# ALDH18B2 – Delta-1-pyrroline-5-carboxylate synthase, Glycine max

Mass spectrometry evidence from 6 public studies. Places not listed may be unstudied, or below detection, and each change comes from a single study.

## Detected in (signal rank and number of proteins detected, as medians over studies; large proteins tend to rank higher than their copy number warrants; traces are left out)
* alternative protein food | no. 850 of 4300 (1 study)
* root | no. 1200 of 5500 (1 study)
* seed | no. 1100 of 3500 (1 study)
* miso (microbial community with Glycine max) | no. 730 of 1200 (1 study)
* radicle | no. 1200 of 3100 (1 study)
* leaf | no. 2100 of 7200 (1 study)